Title: CNTFR – Ciliary neurotrophic factor receptor subunit alpha, Bos taurus

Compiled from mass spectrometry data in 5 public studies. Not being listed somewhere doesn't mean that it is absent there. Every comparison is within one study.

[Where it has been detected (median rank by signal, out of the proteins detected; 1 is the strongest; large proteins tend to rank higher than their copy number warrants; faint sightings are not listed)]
sperm	no. 1100 of 1700 (1 study)
anterior pituitary	no. 1900 of 3800 (1 study)
arcuate nucleus	no. 2700 of 4300 (1 study)

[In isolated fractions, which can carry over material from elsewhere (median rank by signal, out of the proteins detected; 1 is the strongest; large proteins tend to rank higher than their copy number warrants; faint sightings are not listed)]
milk, extracellular vesicles	no. 140 of 490 (1 study)
rod outer segments, membranes	no. 390 of 2900 (1 study)